**JCAD, Junctional cadherin 5-associated protein, Homo sapiens (entries 1 to 142 of 284)**

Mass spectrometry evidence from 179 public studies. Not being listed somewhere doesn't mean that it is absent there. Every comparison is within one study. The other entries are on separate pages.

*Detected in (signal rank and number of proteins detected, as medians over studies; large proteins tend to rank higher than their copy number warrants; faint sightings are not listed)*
- iPSC-derived retinal pigment epithelium [no. 390 of 7600 (1 study)]
- MRC-5 cells [no. 640 of 5900 (1 study)]
- MRC-5 cells (Homo sapiens with Simian adenovirus Y25 with Severe acute respiratory syndrome coronavirus 2) [no. 760 of 5900 (1 study)]
- foreskin fibroblasts [no. 1000 of 7200 (1 study)]
- RCC4 cells [no. 1200 of 6300 (1 study)]
- granulosa cells [no. 980 of 4000 (4 studies, 300 to 1700)]
- Ewing sarcoma cells [no. 1400 of 7300 (1 study)]
- fibroblasts (Homo sapiens with Murine respirovirus) [no. 1400 of 7300 (1 study)]
- SU.86.86 cells [no. 1700 of 7900 (1 study)]
- D283 Med cells [no. 1900 of 9600 (1 study)]
- dental pulp stem cells [no. 1400 of 4400 (1 study)]
- HFFF2 cells [no. 1800 of 6700 (1 study)]
- gingival fibroblasts (Homo sapiens with Human alphaherpesvirus 1) [no. 1600 of 5200 (1 study)]
- synovial fibroblasts [no. 1400 of 4100 (2 studies, 1100 to 1700)]
- dermal microvascular endothelial cells [no. 1900 of 6500 (1 study)]
- endothelial colony forming cells [no. 2200 of 8300 (1 study)]
- cultured adipocytes [no. 1900 of 6000 (1 study)]
- HFFF-TERT fibroblasts (Homo sapiens with Vaccinia virus) [no. 2000 of 6900 (2 studies, 1600 to 2500)]
- bone marrow mesenchymal stromal cells [no. 1900 of 5800 (1 study)]
- HFFF-TERT fibroblasts [no. 2100 of 6900 (2 studies, 1600 to 2500)]
- meibomian gland carcinoma cells [no. 1600 of 3800 (1 study)]
- valve interstitial cells [no. 2200 of 7600 (1 study)]
- A-498 cells [no. 1900 of 5300 (2 studies, 1500 to 2300)]
- TIG-3 cells [no. 2100 of 6700 (1 study)]
- prefrontal cortex [no. 2400 of 8500 (1 study)]
- skin fibroblasts [no. 2200 of 6700 (2 studies, 1800 to 2600)]
- KGN cells [no. 1700 of 4100 (1 study)]
- retinal pigment epithelium [no. 2300 of 7100 (1 study)]
- embryoid bodies [no. 2300 of 7200 (1 study)]
- cancer-associated fibroblasts [no. 2200 of 6700 (2 studies, 1700 to 2800)]
- adrenal gland [no. 2300 of 6900 (2 studies)]
- mesenchymal stem cells [no. 2300 of 6900 (2 studies, 1100 to 3600)]
- lung [no. 2200 of 5800 (3 studies, 1900 to 2300)]
- synovial membrane [no. 2400 of 7000 (1 study)]
- lung adenocarcinoma cells [no. 2500 of 7100 (2 studies, 2100 to 2800)]
- tumor [no. 2400 of 6200 (1 study)]
- lentoid bodies [no. 2900 of 8700 (1 study)]
- Tig120 fibroblasts [no. 1900 of 3500 (1 study)]
- fibroblasts [no. 2600 of 6800 (5 studies, 1500 to 4200)]
- blood outgrowth endothelial cells [no. 3000 of 8300 (1 study)]
- motor cortex [no. 1800 of 3000 (1 study)]
- dermal lymphatic endothelial cells [no. 2300 of 4600 (1 study)]
- lung endothelial cells [no. 3300 of 8500 (1 study)]
- platelets [no. 2200 of 3800 (2 studies, 1700 to 2800)]
- BeWo b30 cells [no. 2300 of 4000 (1 study)]
- liver endothelial cells [no. 3400 of 8400 (1 study)]
- kidney endothelial cells [no. 3400 of 8500 (1 study)]
- pancreatic tumor [no. 3400 of 8200 (2 studies, 2400 to 4400)]
- brain microvascular endothelial cells [no. 3000 of 6500 (2 studies, 2500 to 3600)]
- bone marrow mesenchymal stem cells [no. 2800 of 5500 (2 studies, 1800 to 3800)]
- endothelial cells [no. 2500 of 4300 (1 study)]
- cardiac endothelial cells [no. 3500 of 8400 (1 study)]
- lung microvascular endothelial cells [no. 2600 of 4600 (1 study)]
- Hs 578T cells [no. 2900 of 5600 (2 studies, 2200 to 3700)]
- U937 cells [no. 3300 of 7300 (1 study)]
- kidney tubules [no. 2700 of 5000 (1 study)]
- placental villi (Homo sapiens with Zika virus) [no. 2200 of 3200 (1 study)]
- brain endothelial cells [no. 3700 of 8500 (1 study)]
- Flp-In T-REx 293 cells [no. 3700 of 8300 (1 study)]
- fibroblasts (Homo sapiens with Human betaherpesvirus 5) [no. 3400 of 6900 (1 study)]
- osteoblasts [no. 3400 of 7100 (1 study)]
- perirhinal cortex [no. 2900 of 4900 (1 study)]
- HFFF-TERT fibroblasts (Homo sapiens with human cytomegalovirus) [no. 3200 of 5800 (1 study)]
- hESC-derived organoids [no. 3600 of 7200 (1 study)]
- skeletal muscle [no. 3000 of 5100 (1 study)]
- exocrine pancreas [no. 3200 of 5800 (2 studies, 2900 to 3500)]
- testis [no. 3300 of 5700 (1 study)]
- iPSC-derived endothelial cells [no. 3500 of 6700 (1 study)]
- dermal fibroblasts [no. 3300 of 5800 (4 studies, 1800 to 3700)]
- gastric cancer cell lines [no. 3700 of 7500 (1 study)]
- pancreatic islets [no. 3000 of 4700 (1 study)]
- mesangial cells [no. 3600 of 6800 (1 study)]
- aortic endothelial cells [no. 4100 of 8600 (1 study)]
- umbilical vein endothelial cells [no. 3300 of 5600 (2 studies, 3000 to 3700)]
- cerebral cortex [no. 3400 of 5600 (1 study)]
- HFFF-TERT fibroblasts (Homo sapiens with Human betaherpesvirus 5) [no. 3800 of 7000 (2 studies, 2900 to 4800)]
- white matter [no. 3800 of 6900 (1 study)]
- Caco-2 cells (Homo sapiens with Severe acute respiratory syndrome coronavirus 2) [no. 3300 of 4900 (1 study)]
- pleura [no. 3600 of 5500 (1 study)]
- HUVEC [no. 3900 of 6500 (3 studies, 2800 to 3900)]
- entorhinal cortex [no. 3300 of 4800 (1 study)]
- iPSC-derived cardiomyocytes [no. 5000 of 11000 (1 study)]
- HPAC cells [no. 3800 of 6100 (1 study)]
- BT-20 cells [no. 4400 of 8100 (1 study)]
- HT-1080 cells [no. 4600 of 8900 (1 study)]
- MDA-MB-231 cells [no. 4300 of 7500 (2 studies, 3500 to 5100)]
- KYSE-270 cells [no. 4500 of 8300 (1 study)]
- medulloblastoma [no. 4500 of 8200 (1 study)]
- right atrium [no. 3600 of 5200 (1 study)]
- medulloblastoma tumor [no. 4600 of 8300 (1 study)]
- placenta barrier model [no. 4200 of 7000 (1 study)]
- HEK293 Flp-In cells [no. 4600 of 8400 (1 study)]
- PANC-1 cells [no. 4500 of 7800 (3 studies, 3600 to 4600)]
- induced pluripotent stem cells [no. 4300 of 7300 (2 studies, 4200 to 4500)]
- liver sinusoidal endothelial cells [no. 4200 of 6800 (1 study)]
- HEK293 cells [no. 4600 of 7700 (6 studies, 2300 to 5700)]
- thoracic aorta [no. 4300 of 6800 (1 study)]
- giant cell tumor of bone cells [no. 4400 of 7000 (1 study)]
- myocardium [no. 4100 of 6000 (1 study)]
- iPSC-derived cardiac cells [no. 4400 of 6800 (1 study)]
- kidney [no. 4200 of 6400 (1 study)]
- liver spheroids [no. 4100 of 5900 (1 study)]
- HFFF2 cells (Homo sapiens with Human betaherpesvirus 5) [no. 4500 of 6800 (1 study)]
- cholangiocytes [no. 4700 of 7500 (1 study)]
- HT-29 cells [no. 4800 of 7500 (1 study)]
- Huh7 cells [no. 4700 of 7300 (4 studies, 3900 to 7400)]
- 1BR3-hTERT cells [no. 4700 of 7400 (1 study)]
- hepatic stellate cells [no. 4400 of 6400 (1 study)]
- Huh7 cells (Homo sapiens with MERS coronavirus) [no. 4700 of 6900 (1 study)]
- ovarian tumor [no. 5100 of 7300 (1 study)]
- 1321N1 cells [no. 6200 of 11000 (1 study)]
- A431 cells [no. 5400 of 8000 (2 studies, 5300 to 5500)]
- HEK293T cells [no. 5300 of 7600 (3 studies, 3600 to 6200)]
- LPS141 cells [no. 5500 of 8200 (1 study)]
- NCI-H1975 cells [no. 5400 of 7900 (1 study)]
- embryonic stem cells [no. 6100 of 9000 (1 study)]
- A549 cells (Homo sapiens with Influenza A virus) [no. 5900 of 8600 (1 study)]

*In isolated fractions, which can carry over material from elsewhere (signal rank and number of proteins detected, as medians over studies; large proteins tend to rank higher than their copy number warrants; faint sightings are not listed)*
- cerebral cortex, microvessels [no. 370 of 6100 (1 study)]
- Huh7 cells, nucleus [no. 710 of 4200 (1 study)]
- angular gyrus, sarkosyl-insoluble fraction [no. 1500 of 7500 (1 study)]
- fibroblasts, cytosol [no. 1600 of 6100 (1 study)]

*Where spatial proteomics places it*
- nucleus (UniProt gives cell junction and adherens junction) [NCI-H1568 cells, NCI-H1975 cells, NCI-H2009 cells]
- mitochondrion (UniProt gives cell junction and adherens junction) [Flp-In 293 cells]
- cytosol (UniProt gives cell junction and adherens junction) [SGBS adipocytes]

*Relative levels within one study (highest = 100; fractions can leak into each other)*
- kidney cancer cell lines 100, biliary tract cancer cell lines 67, bone cancer cell lines 31, pleura cancer cell lines 29, down to large intestine cancer cell lines 9
- HCC1187 cells 100, HCC1937 cells 27, HCC1569 cells 18, HCC1954 cells 15, down to LCC2 cells 10
- HCC38 cells 100, MDA-MB-157 cells 87, HCC1143 cells 65, BT-20 cells 65, down to T47D cells 30
- foreskin fibroblasts 100, embryoid bodies 38, induced pluripotent stem cells 15
- foreskin fibroblasts 100, embryoid bodies 63, embryonic stem cells 44
- embryoid bodies 100, foreskin fibroblasts 99, embryonic stem cells 42
- COG-LL-355h cells 100, 697 cells 95, TMD5 cells 61, HAL-01 cells 57, down to RPMI-8402 cells 8
- SU.86.86 cells 100, KYSE-270 cells 10

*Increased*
- human acute myeloid leukaemia cells; TGS1 knockdown vs control shRNA: 1.7-fold (n=3)
- human ASC/TERT1 adipose-derived mesenchymal stem cells carrying a control shRNA vector; osteogenic induction for 14 days vs growth medium (day 0), control shRNA cells: 1.9-fold (n=3)
- embryoid bodies differentiated from human hi12 iPSCs vs human hi12 induced pluripotent stem cells; embryoid bodies vs iPSCs: 2.4-fold (n=3)
- embryoid bodies differentiated from human H9 embryonic stem cells vs human H9 embryonic stem cells; embryoid body differentiation vs undifferentiated stem cells: 1.4-fold (n=3)
- embryoid bodies differentiated from human HS980 embryonic stem cells vs human HS980 embryonic stem cells; embryoid body differentiation vs undifferentiated stem cells: 2.4-fold (n=3)
- NP-40-soluble fraction of human IMR90 lung fibroblasts; replicative senescent vs proliferative: 1.6-fold (n=4)
- total lysate of human IMR90 lung fibroblasts; replicative senescent vs proliferative: 1.6-fold (n=4)
- proliferative early-passage human IMR90 lung fibroblasts; serum starvation (0.01% FBS, 1 day) vs complete medium: 2-fold (n=3)
- decellularized extracellular matrix deposited by iPSC-derived cardiac fibroblasts; pro-fibrotic conditions (no bFGF, higher seeding density) vs control (bFGF): 2.6-fold (n=3)
- human Ff-I01 iPSCs differentiated into hepatocyte-like cells in 2D culture; day 4 of differentiation vs day 0 iPSCs: 7-fold (n=2)